# ADD3 (Aldolase_II domain-containing protein) in Cavia porcellus

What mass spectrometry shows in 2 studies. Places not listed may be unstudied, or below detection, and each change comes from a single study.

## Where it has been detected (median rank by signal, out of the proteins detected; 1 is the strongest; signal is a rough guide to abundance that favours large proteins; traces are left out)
- choroid — no. 190 of 6700 (1 study)
- sclera — no. 220 of 6100 (1 study)
- retina — no. 670 of 6600 (1 study)

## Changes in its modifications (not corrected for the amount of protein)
- S681 phosphorylation (XP_003475244.1): left ventricle free wall of guinea pig hearts; aortic constriction plus isoproterenol heart failure vs sham control: 2× lower (n=4)
- S683 phosphorylation (XP_003475244.1): left ventricle free wall of guinea pig hearts; aortic constriction plus isoproterenol heart failure vs sham control: 1.4× lower (n=4)